Title: Mus musculus P01746 (Ig heavy chain V region 93G7)

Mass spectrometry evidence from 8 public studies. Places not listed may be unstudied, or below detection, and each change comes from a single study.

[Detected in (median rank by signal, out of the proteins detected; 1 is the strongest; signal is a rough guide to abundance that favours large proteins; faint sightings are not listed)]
- blood plasma: #210 of 470 (4 studies, 150 to 750)
- bronchoalveolar lavage fluid: #350 of 1100 (1 study)
- colon: #4100 of 8800 (1 study)

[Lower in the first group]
- activated vs naive [primary B cells from mouse lymph nodes]: quantified only in Naive (n=3)
- sepsis-associated acute kidney injury vs sepsis without kidney injury, both 24 h after LPS [kidney of adult male C57BL/6 mice]: 12× (n=6)